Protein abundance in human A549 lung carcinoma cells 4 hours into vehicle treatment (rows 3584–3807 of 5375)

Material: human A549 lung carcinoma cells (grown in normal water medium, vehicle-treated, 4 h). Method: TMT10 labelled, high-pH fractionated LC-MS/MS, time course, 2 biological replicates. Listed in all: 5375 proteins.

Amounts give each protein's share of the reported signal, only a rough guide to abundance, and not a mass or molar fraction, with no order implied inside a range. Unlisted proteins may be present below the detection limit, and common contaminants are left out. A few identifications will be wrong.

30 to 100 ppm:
- AAGAB Alpha- and gamma-adaptin-binding protein p34
- ABRAXAS2 BRISC complex subunit Abraxas 2
- ACBD5 Acyl-CoA-binding domain-containing protein 5
- ACSL4 Long-chain-fatty-acid--CoA ligase 4
- AGR2 Anterior gradient protein 2 homolog
- ANP32E Acidic leucine-rich nuclear phosphoprotein 32 family member E
- APP Amyloid-beta precursor protein
- ARHGAP18 Rho GTPase-activating protein 18
- ARMC10 Armadillo repeat-containing protein 10
- ARRB1 Beta-arrestin-1
- ARRB2 Beta-arrestin-2
- ATP2C1 Calcium-transporting ATPase type 2C member 1
- ATPAF2 ATP synthase mitochondrial F1 complex assembly factor 2
- B2M Beta-2-microglobulin
- BAAT Bile acid-CoA:amino acid N-acyltransferase
- BACC1 BPTF-associated chromatin complex component 1
- BCAT1 Branched-chain-amino-acid aminotransferase, cytosolic
- BID BH3-interacting domain death agonist
- BPHL Serine hydrolase BPHL
- C2orf49 Ashwin
- CACTIN Splicing factor Cactin
- CAP2 Adenylyl cyclase-associated protein 2
- CBX8 Chromobox protein homolog 8
- CCNB2 G2/mitotic-specific cyclin-B2
- CDA Cytidine deaminase
- CDKN2AIP CDKN2A-interacting protein
- CHAF1A Chromatin assembly factor 1 subunit A
- CHCHD2/CHCHD2P9 Coiled-coil-helix-coiled-coil-helix domain-containing protein 2
- CHM Rab proteins geranylgeranyltransferase component A 1
- CHUK Inhibitor of nuclear factor kappa-B kinase subunit alpha
- CMSS1 Protein CMSS1
- COG2 Conserved oligomeric Golgi complex subunit 2
- COMMD6 COMM domain-containing protein 6
- COQ9 Ubiquinone biosynthesis protein COQ9, mitochondrial
- COX14 Cytochrome c oxidase assembly protein COX14
- COX7A2L Cytochrome c oxidase subunit 7A2-like, mitochondrial
- COX7B Cytochrome c oxidase subunit 7B, mitochondrial
- COX7C Cytochrome c oxidase subunit 7C, mitochondrial
- CSNK1G1/CSNK1G3 Casein kinase I isoform gamma-1
- CTTNBP2NL CTTNBP2 N-terminal-like protein
- CYP20A1 Cytochrome P450 20A1
- DAP Death-associated protein 1
- DCAF7 DDB1- and CUL4-associated factor 7
- DDAH1 N(G),N(G)-dimethylarginine dimethylaminohydrolase 1
- DHODH Dihydroorotate dehydrogenase (quinone), mitochondrial
- DHRS3 Short-chain dehydrogenase/reductase 3
- DHRS7B Dehydrogenase/reductase SDR family member 7B
- DMAC2 Distal membrane-arm assembly complex protein 2
- DPF2 Zinc finger protein ubi-d4
- DPH5 Diphthine methyl ester synthase
- DR1 Protein Dr1
- DUS3L tRNA-dihydrouridine(47) synthase [NAD(P)(+)]-like
- DYNLL2 Dynein light chain 2, cytoplasmic
- ENOPH1 Enolase-phosphatase E1
- ENOSF1 Mitochondrial enolase superfamily member 1
- ERLEC1 Endoplasmic reticulum lectin 1
- EXOC8 Exocyst complex component 8
- FAHD2A/FAHD2B Oxaloacetate tautomerase FAHD2A, mitochondrial
- FBXO7 F-box only protein 7
- FLYWCH2 FLYWCH family member 2
- FN3KRP Ketosamine-3-kinase
- FNDC3A Fibronectin type-III domain-containing protein 3A
- FUNDC2 FUN14 domain-containing protein 2
- GALNS N-acetylgalactosamine-6-sulfatase
- GGA2 ADP-ribosylation factor-binding protein GGA2
- GINS4 DNA replication complex GINS protein SLD5
- GLRX Glutaredoxin-1
- GMNN Geminin
- GPRC5A Retinoic acid-induced protein 3
- GRN Progranulin
- GTF2H1 General transcription factor IIH subunit 1
- HAX1 HCLS1-associated protein X-1
- HEATR5B HEAT repeat-containing protein 5B
- HINT2 Adenosine 5'-monophosphoramidase HINT2
- HINT3 Adenosine 5'-monophosphoramidase HINT3
- HPS3 BLOC-2 complex member HPS3
- HSDL1 Inactive hydroxysteroid dehydrogenase-like protein 1
- INIP SOSS complex subunit C
- INTS2 Integrator complex subunit 2
- INTS4 Integrator complex subunit 4
- INTS6 Integrator complex subunit 6
- JMJD1C Probable JmjC domain-containing histone demethylation protein 2C
- KATNAL1 Katanin p60 ATPase-containing subunit A-like 1
- KIF20A Kinesin-like protein KIF20A
- KIF22 Kinesin-like protein KIF22
- KIF3C Kinesin-like protein KIF3C
- KNOP1 Lysine-rich nucleolar protein 1
- LPCAT3 Lysophospholipid acyltransferase 5
- LRRC8A Volume-regulated anion channel subunit LRRC8A
- MAN2A1 Alpha-mannosidase 2
- MAN2B1 Lysosomal alpha-mannosidase
- MANBAL Protein MANBAL
- MAPK14 Mitogen-activated protein kinase 14
- MBD3 Methyl-CpG-binding domain protein 3
- MBNL1 Muscleblind-like protein 1
- MCM3AP Germinal-center associated nuclear protein
- MEAF6 Chromatin modification-related protein MEAF6
- METTL1 tRNA (guanine-N(7)-)-methyltransferase
- MGLL Monoglyceride lipase
- MKRN2 E3 ubiquitin-protein ligase makorin-2
- MLH1 DNA mismatch repair protein Mlh1
- MPC2 Mitochondrial pyruvate carrier 2
- MRC2 C-type mannose receptor 2
- MRPL14 Large ribosomal subunit protein uL14m
- MRPL4 Large ribosomal subunit protein uL4m
- MRPS10 Small ribosomal subunit protein uS10m
- MRPS17 Small ribosomal subunit protein uS17m
- MRPS18A Large ribosomal subunit protein mL66
- MSRA Mitochondrial peptide methionine sulfoxide reductase
- MT-ND5 NADH-ubiquinone oxidoreductase chain 5
- MTERF3 Transcription termination factor 3, mitochondrial
- MTMR12 Myotubularin-related protein 12
- MYO10 Unconventional myosin-X
- MYO15B Unconventional myosin-XVB
- MYO19 Unconventional myosin-XIX
- NAA16 N-alpha-acetyltransferase 16, NatA auxiliary subunit
- NAB2 NGFI-A-binding protein 2
- NADK2 NAD kinase 2, mitochondrial
- NBAS NBAS subunit of NRZ tethering complex
- NCOR1 Nuclear receptor corepressor 1
- NCS1 Neuronal calcium sensor 1
- NDUFA11 NADH dehydrogenase [ubiquinone] 1 alpha subcomplex subunit 11
- NDUFA2 NADH dehydrogenase [ubiquinone] 1 alpha subcomplex subunit 2
- NEDD4L E3 ubiquitin-protein ligase NEDD4-like
- NEO1 Neogenin
- NF1 Neurofibromin
- NF2 Merlin
- NFS1 Cysteine desulfurase
- NIPA2/NIPAL1 Magnesium transporter NIPA2
- NME7 Nucleoside diphosphate kinase homolog 7
- NT5C 5'(3')-deoxyribonucleotidase, cytosolic type
- NT5DC3 5'-nucleotidase domain-containing protein 3
- OS9 Protein OS-9
- PAK4 Serine/threonine-protein kinase PAK 4
- PARP2 Poly [ADP-ribose] polymerase 2
- PCCA Propionyl-CoA carboxylase alpha chain, mitochondrial
- PEX16 Peroxisomal membrane protein PEX16
- PHACTR4 Phosphatase and actin regulator 4
- PI4KA Phosphatidylinositol 4-kinase alpha
- PIBF1 Progesterone-induced-blocking factor 1
- PIK3C3 Phosphatidylinositol 3-kinase catalytic subunit type 3
- PLCB4 1-phosphatidylinositol 4,5-bisphosphate phosphodiesterase beta-4
- PLEKHA7 Pleckstrin homology domain-containing family A member 7
- PLEKHG3 Pleckstrin homology domain-containing family G member 3
- PNPLA6 Patatin-like phospholipase domain-containing protein 6
- POGZ Pogo transposable element with ZNF domain
- POLR3D DNA-directed RNA polymerase III subunit RPC4
- PPP1R8 Nuclear inhibitor of protein phosphatase 1
- PPP4R2 Serine/threonine-protein phosphatase 4 regulatory subunit 2
- PRIM2 DNA primase large subunit
- PRKACB cAMP-dependent protein kinase catalytic subunit beta
- PROCR Endothelial protein C receptor
- PSEN1 Presenilin-1
- PUM2 Pumilio homolog 2
- QDPR Dihydropteridine reductase
- RAB27B Ras-related protein Rab-27B
- RAB5A Ras-related protein Rab-5A
- RAB8B Ras-related protein Rab-8B
- RABGGTA Geranylgeranyl transferase type-2 subunit alpha
- RFT1 Man(5)GlcNAc(2)-PP-dolichol translocation protein RFT1
- RIOX1 Ribosomal oxygenase 1
- RIPK1 Receptor-interacting serine/threonine-protein kinase 1
- RLIG1 RNA ligase 1
- RNF114 E3 ubiquitin-protein ligase RNF114
- RPA3 Replication protein A 14 kDa subunit
- RPP25L Ribonuclease P protein subunit p25-like protein
- RPS4Y1 Small ribosomal subunit protein eS4, Y isoform 1
- RRM2B Ribonucleoside-diphosphate reductase subunit M2 B
- RTN4IP1 NAD(P)H oxidoreductase RTN4IP1, mitochondrial
- SAP30 Histone deacetylase complex subunit SAP30
- SCAF4 SR-related and CTD-associated factor 4
- SCLY Selenocysteine lyase
- SDE2 Splicing regulator SDE2
- SELENBP1 Methanethiol oxidase
- SF3B4 Splicing factor 3B subunit 4
- SGPP1 Sphingosine-1-phosphate phosphatase 1
- SLC12A2 Solute carrier family 12 member 2
- SLC38A2 Sodium-coupled neutral amino acid symporter 2
- SMARCAL1 SWI/SNF-related matrix-associated actin-dependent regulator of chromatin subfamily A-like protein 1
- SNRNP27 U4/U6.U5 small nuclear ribonucleoprotein 27 kDa protein
- SNX15 Sorting nexin-15
- SNX7 Sorting nexin-7
- SRA1 Steroid receptor RNA activator 1
- SSU72 RNA polymerase II subunit A C-terminal domain phosphatase SSU72
- STRIP1 Striatin-interacting protein 1
- TAOK2 Serine/threonine-protein kinase TAO2
- TAP2 Antigen peptide transporter 2
- TBC1D24 TBC1 domain family member 24
- TBC1D8 TBC1 domain family member 8
- TCP11L1 T-complex protein 11-like protein 1
- TENT4B Terminal nucleotidyltransferase 4B
- TESC Calcineurin B homologous protein 3
- TGIF1 TGFB induced factor homeobox 1
- THEM6 Protein THEM6
- TIMM23/TIMM23B Mitochondrial import inner membrane translocase subunit Tim23
- TMEM179B Transmembrane protein 179B
- TMEM41A Transmembrane protein 41A
- TRABD TraB domain-containing protein
- TRIM33 E3 ubiquitin-protein ligase TRIM33
- TRIO Triple functional domain protein
- TSSC4 U5 small nuclear ribonucleoprotein TSSC4
- TTK Dual specificity protein kinase TTK
- TUBGCP3 Gamma-tubulin complex component 3
- TUSC3 Dolichyl-diphosphooligosaccharide--protein glycosyltransferase subunit TUSC3
- TXNL4A Thioredoxin-like protein 4A
- UBE2E1 Ubiquitin-conjugating enzyme E2 E1
- UBE2E2 Ubiquitin-conjugating enzyme E2 E2
- UBE4B Ubiquitin conjugation factor E4 B
- UBL4A Ubiquitin-like protein 4A
- UBQLN4 Ubiquilin-4
- UBR7 Putative E3 ubiquitin-protein ligase UBR7
- UBTD1/UBTD2 Ubiquitin domain-containing protein 1
- UEVLD Ubiquitin-conjugating enzyme E2 variant 3
- UFM1 Ubiquitin-fold modifier 1
- VAMP3 Vesicle-associated membrane protein 3
- VMP1 Vacuole membrane protein 1
- WASH3P/WASH2P/WASH6P/… Putative WAS protein family homolog 3
- WDR62 WD repeat-containing protein 62
- YES1 Tyrosine-protein kinase Yes
- YTHDF1 YTH domain-containing family protein 1
- ZMYM3 Zinc finger MYM-type protein 3
- ZNF384 Zinc finger protein 384
- ZNRD2 Protein ZNRD2
- ZPR1 Zinc finger protein ZPR1